Cricetulus griseus Dihydrolipoyllysine-residue succinyltransferase component of 2-oxoglutarate dehydrogenase complex, mitochondrial (I79_016905)

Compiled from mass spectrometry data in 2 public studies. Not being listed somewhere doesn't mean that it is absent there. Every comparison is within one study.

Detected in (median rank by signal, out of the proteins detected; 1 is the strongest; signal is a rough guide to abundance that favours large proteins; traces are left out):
CHO-K1 cells: rank 2900 of 5500 (1 study)
CHO-K1GS cells: rank 2700 of 4700 (1 study)

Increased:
ArtB subunit (7.25 µg/ml, 4 h) vs buffer, in Chinese hamster ovary CHO-K1 cells: 2.6x (n=4)